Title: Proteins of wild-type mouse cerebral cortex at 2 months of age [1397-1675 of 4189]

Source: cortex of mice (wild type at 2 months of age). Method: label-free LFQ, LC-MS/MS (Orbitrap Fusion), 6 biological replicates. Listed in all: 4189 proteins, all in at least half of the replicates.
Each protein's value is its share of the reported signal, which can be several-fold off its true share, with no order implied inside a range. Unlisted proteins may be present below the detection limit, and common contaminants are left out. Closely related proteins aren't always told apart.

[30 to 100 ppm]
gene_name	accession	protein
Ablim1	Q8K4G5	Actin-binding LIM protein 1
Acaa1a	Q921H8	3-ketoacyl-CoA thiolase A, peroxisomal
Acadm	P45952	Medium-chain specific acyl-CoA dehydrogenase, mitochondrial
Acadsb	Q9DBL1	Short/branched chain specific acyl-CoA dehydrogenase, mitochondrial
Acadvl	P50544	Very long-chain specific acyl-CoA dehydrogenase, mitochondrial
Acot1	O55137	Acyl-coenzyme A thioesterase 1
Acp1	Q9D358	Low molecular weight phosphotyrosine protein phosphatase
Actbl2	Q8BFZ3	Beta-actin-like protein 2
Acyp1	P56376	Acylphosphatase-1
Adcy9	P51830	Adenylate cyclase type 9
Adprh	P54923	ADP-ribosylhydrolase ARH1
Adss1	P28650	Adenylosuccinate synthetase isozyme 1
Adss2	P46664	Adenylosuccinate synthetase isozyme 2
Afdn	Q9QZQ1	Afadin
Ahcyl2	Q68FL4	Putative adenosylhomocysteinase 3
Aimp1	P31230	Aminoacyl tRNA synthase complex-interacting multifunctional protein 1
Arhgap35	Q91YM2	Rho GTPase-activating protein 35
Arl6ip5	Q8R5J9	PRA1 family protein 3
Arpc5	Q9CPW4	Actin-related protein 2/3 complex subunit 5
Atad1	Q9D5T0	Outer mitochondrial transmembrane helix translocase
Atad3a	Q925I1	ATPase family AAA domain-containing protein 3A
Atp6v1g1	Q9CR51	V-type proton ATPase subunit G 1
Btbd17	Q9DB72	BTB/POZ domain-containing protein 17
Cacna1e	Q61290	Voltage-dependent R-type calcium channel subunit alpha-1E
Cacng3	Q9JJV5	Voltage-dependent calcium channel gamma-3 subunit
Calu	O35887	Calumenin
Camkk2	Q8C078	Calcium/calmodulin-dependent protein kinase kinase 2
Caprin1	Q60865	Caprin-1
Ccar2	Q8VDP4	Cell cycle and apoptosis regulator protein 2
Cdc42bpb	Q7TT50	Serine/threonine-protein kinase MRCK beta
Cdipt	Q8VDP6	CDP-diacylglycerol--inositol 3-phosphatidyltransferase
Chmp4b	Q9D8B3	Charged multivesicular body protein 4b
Chordc1	Q9D1P4	Cysteine and histidine-rich domain-containing protein 1
Comt	O88587	Catechol O-methyltransferase
Copg1	Q9QZE5	Coatomer subunit gamma-1
Cops7a	Q9CZ04	COP9 signalosome complex subunit 7a
Cops8	Q8VBV7	COP9 signalosome complex subunit 8
Coro7	Q9D2V7	Coronin-7
Cryz	P47199	Quinone oxidoreductase
Ctnnd1	E9Q8Z9	Catenin delta 1
Cul1	Q9WTX6	Cullin-1
Cyb5a	P56395	Cytochrome b5
Cyfip1	Q7TMB8	Cytoplasmic FMR1-interacting protein 1
Cyld	Q80TQ2	Ubiquitin carboxyl-terminal hydrolase CYLD
Dclk2	Q6PGN3	Serine/threonine-protein kinase DCLK2
Dctn3	Q9Z0Y1	Dynactin subunit 3
Ddost	O54734	Dolichyl-diphosphooligosaccharide--protein glycosyltransferase 48 kDa subunit
Decr1	Q9CQ62	2,4-dienoyl-CoA reductase [(3E)-enoyl-CoA-producing], mitochondrial
Dgkz	Q80UP3	Diacylglycerol kinase zeta
Dlgap1	Q9D415	Disks large-associated protein 1
Dlgap2	Q0VF59	DLG associated protein 2
Dlgap4	B1AZP2	Disks large-associated protein 4
Dpp3	Q99KK7	Dipeptidyl peptidase 3
Dst	Q91ZU6	Dystonin
Dynlt3	P56387	Dynein light chain Tctex-type 3
Efr3b	Q6ZQ18	Protein EFR3 homolog B
Ehd1	Q9WVK4	EH domain-containing protein 1
Eif1	P48024	Eukaryotic translation initiation factor 1
Eif2s3x	Q9Z0N1	Eukaryotic translation initiation factor 2 subunit 3, X-linked
Eif3c	Q8R1B4	Eukaryotic translation initiation factor 3 subunit C
Eif3f	Q9DCH4	Eukaryotic translation initiation factor 3 subunit F
Eif3m	Q99JX4	Eukaryotic translation initiation factor 3 subunit M
Eif4a3	Q91VC3	Eukaryotic initiation factor 4A-III
Eif4b	Q8BGD9	Eukaryotic translation initiation factor 4B
Eif5	P59325	Eukaryotic translation initiation factor 5
Elavl2	Q60899	ELAV-like protein 2
Elavl3	Q60900	ELAV-like protein 3
Enoph1	Q8BGB7	Enolase-phosphatase E1
Ephx2	P34914	Bifunctional epoxide hydrolase 2
Erh	P84089	Enhancer of rudimentary homolog
Ermn	Q5EBJ4	Ermin
Erp44	Q9D1Q6	Endoplasmic reticulum resident protein 44
Ethe1	Q9DCM0	Persulfide dioxygenase ETHE1, mitochondrial
Etl4	D3Z781	Enhancer trap locus 4
Exoc1	Q8R3S6	Exocyst complex component 1
Exoc4	O35382	Exocyst complex component 4
Exoc7	O35250	Exocyst complex component 7
Exog	Q8C163	Nuclease EXOG, mitochondrial
Faah	O08914	Fatty-acid amide hydrolase 1
Fabp7	P51880	Fatty acid-binding protein, brain
Farsa	Q8C0C7	Phenylalanine--tRNA ligase alpha subunit
Fbxo41	Q6NS60	F-box only protein 41
Fgf12	P61329	Fibroblast growth factor 12
Fn3krp	Q8K274	Ketosamine-3-kinase
Fsd1	Q7TPM6	Fibronectin type III and SPRY domain-containing protein 1
Ftl1	P29391	Ferritin light chain 1
Fxyd6	Q9D164	FXYD domain-containing ion transport regulator 6
Gaa	P70699	Lysosomal alpha-glucosidase
Gabarapl2	P60521	Gamma-aminobutyric acid receptor-associated protein-like 2
Gabbr1	Q9WV18	Gamma-aminobutyric acid type B receptor subunit 1
Gabrg2	P22723	Gamma-aminobutyric acid receptor subunit gamma-2
Gak	Q99KY4	Cyclin-G-associated kinase
Gart	Q64737	Trifunctional purine biosynthetic protein adenosine-3
Gclc	P97494	Glutamate--cysteine ligase catalytic subunit
Gnb4	P29387	Guanine nucleotide-binding protein subunit beta-4
Gng3	P63216	Guanine nucleotide-binding protein G(I)/G(S)/G(O) subunit gamma-3
Gpx1	P11352	Glutathione peroxidase 1
Grin2a	P35436	Glutamate receptor ionotropic, NMDA 2A
Grm5	Q3UVX5	Metabotropic glutamate receptor 5
Grpel1	Q99LP6	GrpE protein homolog 1, mitochondrial
Gsta4	P24472	Glutathione S-transferase A4
Gstz1	Q9WVL0	Maleylacetoacetate isomerase
Gucy1a2	F8VQK3	Guanylate cyclase soluble subunit alpha-2
H2ac20/Hist2h2aa1	Q64523	Histone H2A type 2-C
Hdgf	P51859	Hepatoma-derived growth factor
Hectd4	E9Q2E4	HECT domain E3 ubiquitin protein ligase 4
Herc1	E9PZP8	HECT-type E3 ubiquitin transferase
Hint2	Q9D0S9	Adenosine 5'-monophosphoramidase HINT2
Hip1r	Q9JKY5	Huntingtin-interacting protein 1-related protein
Hmgcl	P38060	Hydroxymethylglutaryl-CoA lyase, mitochondrial
Hmgcs1	Q8JZK9	Hydroxymethylglutaryl-CoA synthase, cytoplasmic
Hspa12b	Q9CZJ2	Heat shock 70 kDa protein 12B
Hycc2	Q8C729	Hyccin 2
Iars1	Q8BU30	Isoleucine--tRNA ligase, cytoplasmic
Igsf21	Q7TNR6	Immunoglobulin superfamily member 21
Ilf3	Q9Z1X4	Interleukin enhancer-binding factor 3
Isoc2a	P85094	Isochorismatase domain-containing protein 2A
Kalrn	A2CG49	Kalirin
Kars1	Q99MN1	Lysine--tRNA ligase
Khdrbs1	Q60749	KH domain-containing, RNA-binding, signal transduction-associated protein 1
Khdrbs3	Q9R226	KH domain-containing, RNA-binding, signal transduction-associated protein 3
Kif5b	Q61768	Kinesin-1 heavy chain
Kpna3	O35344	Importin subunit alpha-4
Kpna6	O35345	Importin subunit alpha-7
Kras	P32883	GTPase KRas
Lactb	Q9EP89	Serine beta-lactamase-like protein LACTB, mitochondrial
Lamb2	Q61292	Laminin subunit beta-2
Lamc1	F8VQJ3	Laminin subunit gamma-1
Lrpap1	P55302	Alpha-2-macroglobulin receptor-associated protein
Lrrc47	Q505F5	Leucine-rich repeat-containing protein 47
Lrrc59	Q922Q8	Leucine-rich repeat-containing protein 59
Lypla1	P97823	Acyl-protein thioesterase 1
Map1lc3b	Q9CQV6	Microtubule-associated protein 1 light chain 3 beta
Mark2	Q05512	Serine/threonine-protein kinase MARK2
Mars1	Q68FL6	Methionine--tRNA ligase, cytoplasmic
Mccc1	Q99MR8	Methylcrotonoyl-CoA carboxylase subunit alpha, mitochondrial
Mcts1	Q9DB27	Malignant T-cell-amplified sequence 1
Me2	Q99KE1	NAD-dependent malic enzyme, mitochondrial
Mff	Q6PCP5	Mitochondrial fission factor
Mlf2	Q99KX1	Myeloid leukemia factor 2
Mob4	Q6PEB6	MOB-like protein phocein
Mobp	Q9D2P8	Myelin-associated oligodendrocyte basic protein
Mpp3	O88910	MAGUK p55 subfamily member 3
Mtx1	P47802	Metaxin-1
Myo6	E9Q175	Unconventional myosin-VI
Nae1	Q8VBW6	NEDD8-activating enzyme E1 regulatory subunit
Ndufa12	Q7TMF3	NADH dehydrogenase [ubiquinone] 1 alpha subcomplex subunit 12
Ndufb3	Q9CQZ6	NADH dehydrogenase [ubiquinone] 1 beta subcomplex subunit 3
Necab2	Q91ZP9	N-terminal EF-hand calcium-binding protein 2
Nfs1	Q9Z1J3	Cysteine desulfurase
Nif3l1	Q9EQ80	NIF3-like protein 1
Nisch	Q80TM9	Nischarin
Nit1	Q8VDK1	Deaminated glutathione amidase
Nlgn2	Q69ZK9	Neuroligin-2
Nmt1	O70310	Glycylpeptide N-tetradecanoyltransferase 1
Nrn1	Q8CFV4	Neuritin
Nucb1	Q02819	Nucleobindin-1
Nup85	Q8R480	Nuclear pore complex protein Nup85
Osbp	Q3B7Z2	Oxysterol-binding protein 1
Osbpl8	B9EJ86	Oxysterol-binding protein-related protein 8
Pacsin2	Q9WVE8	Protein kinase C and casein kinase substrate in neurons protein 2
Pak3	Q61036	Serine/threonine-protein kinase PAK 3
Pcyt2	Q922E4	Ethanolamine-phosphate cytidylyltransferase
Pdia4	P08003	Protein disulfide-isomerase A4
Pdk1	Q8BFP9	[Pyruvate dehydrogenase (acetyl-transferring)] kinase isozyme 1, mitochondrial
Pdk2	Q9JK42	[Pyruvate dehydrogenase (acetyl-transferring)] kinase isozyme 2, mitochondrial
Pdk3	Q922H2	[Pyruvate dehydrogenase (acetyl-transferring)] kinase isozyme 3, mitochondrial
Pdpk1	Q9Z2A0	3-phosphoinositide-dependent protein kinase 1
Pepd	Q11136	Xaa-Pro dipeptidase
Pex5l	Q8C437	PEX5-related protein
Pfdn6	Q03958	Prefoldin subunit 6
Pip4k2a	O70172	Phosphatidylinositol 5-phosphate 4-kinase type-2 alpha
Plcl2	Q8K394	Inactive phospholipase C-like protein 2
Plcxd3	Q8BLJ3	PI-PLC X domain-containing protein 3
Plpp3	Q99JY8	Phospholipid phosphatase 3
Plppr4	Q7TME0	Phospholipid phosphatase-related protein type 4
Plxna1	P70206	Plexin-A1
Pmpca	Q9DC61	Mitochondrial-processing peptidase subunit alpha
Ppm1f	Q8CGA0	Protein phosphatase 1F
Ppp1cc	P63087	Serine/threonine-protein phosphatase PP1-gamma catalytic subunit
Ppp1r1a	Q9ERT9	Protein phosphatase 1 regulatory subunit 1A
Ppp1r2	Q9DCL8	Protein phosphatase inhibitor 2
Ppp2r5c	Q60996	Serine/threonine-protein phosphatase 2A 56 kDa regulatory subunit gamma isoform
Ppp6c	Q9CQR6	Serine/threonine-protein phosphatase 6 catalytic subunit
Ppt1	O88531	Palmitoyl-protein thioesterase 1
Prkar1b	P12849	cAMP-dependent protein kinase type I-beta regulatory subunit
Prkcd	P28867	Protein kinase C delta type
Prpf19	Q99KP6	Pre-mRNA-processing factor 19
Prpf8	Q99PV0	Pre-mRNA-processing-splicing factor 8
Prune1	Q8BIW1	Exopolyphosphatase PRUNE1
Prxl2b	Q9DB60	Prostamide/prostaglandin F synthase
Psmd14	O35593	26S proteasome non-ATPase regulatory subunit 14
Psmd4	O35226	26S proteasome non-ATPase regulatory subunit 4
Psmd8	Q9CX56	26S proteasome non-ATPase regulatory subunit 8
Psme1	P97371	Proteasome activator complex subunit 1
Pspc1	Q8R326	Paraspeckle component 1
Ptk2	P34152	Focal adhesion kinase 1
Ptms	Q9D0J8	Parathymosin
Ptpn5	P54830	Tyrosine-protein phosphatase non-receptor type 5
Ptpra	P18052	Receptor-type tyrosine-protein phosphatase alpha
Q91V76	Q91V76	Ester hydrolase C11orf54 homolog
Rab21	P35282	Ras-related protein Rab-21
Rab5c	P35278	Ras-related protein Rab-5C
Rap1gap2	Q5SVL6	Rap1 GTPase-activating protein 2
Rap2a	Q80ZJ1	Ras-related protein Rap-2a
Rapgef4	Q9EQZ6	Rap guanine nucleotide exchange factor 4
Rbbp4	Q60972	Histone-binding protein RBBP4
Rbm3	O89086	RNA-binding protein 3
Rhog	P84096	Rho-related GTP-binding protein RhoG
Rimbp2	Q80U40	RIMS-binding protein 2
Rpl11	Q9CXW4	Large ribosomal subunit protein uL5
Rps21	Q9CQR2	Small ribosomal subunit protein eS21
Rps27	Q6ZWU9	Small ribosomal subunit protein eS27
Rps9	Q6ZWN5	Small ribosomal subunit protein uS4
Ruvbl2	Q9WTM5	RuvB-like 2
Sae1	Q9R1T2	SUMO-activating enzyme subunit 1
Sar1a	P36536	Small COPII coat GTPase SAR1A
Scg2	Q03517	Secretogranin-2
Scn2b	Q56A07	Sodium channel regulatory subunit beta-2
Sec13	Q9D1M0	Protein SEC13 homolog
Selenbp1/Selenbp2	P17563	Methanethiol oxidase
Serbp1	Q9CY58	SERPINE1 mRNA-binding protein 1
Serpinb1a	Q9D154	Leukocyte elastase inhibitor A
Sf3b3	Q921M3	Splicing factor 3B subunit 3
Sgtb	Q8VD33	Small glutamine-rich tetratricopeptide repeat-containing protein beta
Sh3bgrl	Q9JJU8	Adapter Sh3bgrl
Sh3glb1	Q9JK48	Endophilin-B1
Sik3	Q6P4S6	Serine/threonine-protein kinase SIK3
Sipa1l1	Q8C0T5	Signal-induced proliferation-associated 1-like protein 1
Slc25a1	Q8JZU2	Tricarboxylate transport protein, mitochondrial
Slc25a13	Q9QXX4	Electrogenic aspartate/glutamate antiporter SLC25A13, mitochondrial
Slc25a46	Q9CQS4	Mitochondrial outer membrane protein SLC25A46
Slc2a1	P17809	Solute carrier family 2, facilitated glucose transporter member 1
Slc7a14	Q8BXR1	Solute carrier family 7 member 14
Smap1	Q91VZ6	Stromal membrane-associated protein 1
Snx2	Q9CWK8	Sorting nexin-2
Snx4	Q91YJ2	Sorting nexin-4
Snx5	Q9D8U8	Sorting nexin-5
Sparcl1	P70663	SPARC-like protein 1
Sptbn4	E9PX29	Spectrin beta chain
Srsf2	Q62093	Serine/arginine-rich splicing factor 2
Srsf4	Q8VE97	Serine/arginine-rich splicing factor 4
Stk39	Q9Z1W9	STE20/SPS1-related proline-alanine-rich protein kinase
Stoml2	Q99JB2	Stomatin-like protein 2, mitochondrial
Stum	Q0VBF8	Protein stum homolog
Sv2c	Q69ZS6	Synaptic vesicle glycoprotein 2C
Syne1	Q6ZWR6	Nesprin-1
Synpr	Q8BGN8	Synaptoporin
Syt2	P46097	Synaptotagmin-2
Tbca	P48428	Tubulin-specific chaperone A
Tbcb	Q9D1E6	Tubulin-folding cofactor B
Tecpr1	Q80VP0	Tectonin beta-propeller repeat-containing protein 1
Tecr	Q9CY27	Very-long-chain enoyl-CoA reductase
Them4	Q3UUI3	Acyl-coenzyme A thioesterase THEM4
Timm44	O35857	Mitochondrial import inner membrane translocase subunit TIM44
Tln1	P26039	Talin-1
Tmx4	Q8C0L0	Thioredoxin-related transmembrane protein 4
Tomm22	Q9CPQ3	Mitochondrial import receptor subunit TOM22 homolog
Tomm40	Q9QYA2	Mitochondrial import receptor subunit TOM40 homolog
Tpp1	O89023	Tripeptidyl-peptidase 1
Tsn	Q62348	Translin
Tspan2	Q922J6	Tetraspanin-2
Twf1	Q91YR1	Twinfilin-1
Uba2	Q9Z1F9	SUMO-activating enzyme subunit 2
Uba3	Q8C878	NEDD8-activating enzyme E1 catalytic subunit
Ube2i	P63280	SUMO-conjugating enzyme UBC9
Ubqln1	Q8R317	Ubiquilin-1
Ubr4	A2AN08	E3 ubiquitin-protein ligase UBR4
Upf1	Q9EPU0	Regulator of nonsense transcripts 1
Vamp1	Q62442	Vesicle-associated membrane protein 1
Vbp1	P61759	Prefoldin subunit 3
Vps13a	Q5H8C4	Intermembrane lipid transfer protein VPS13A
Vps26a	P40336	Vacuolar protein sorting-associated protein 26A
Vps50	Q8CI71	Syndetin
Vps51	Q3UVL4	Vacuolar protein sorting-associated protein 51 homolog
Vta1	Q9CR26	Vacuolar protein sorting-associated protein VTA1 homolog
Wdr13	Q91V09	WD repeat-containing protein 13
Wdr48	Q8BH57	WD repeat-containing protein 48
Xpo7	Q9EPK7	Exportin-7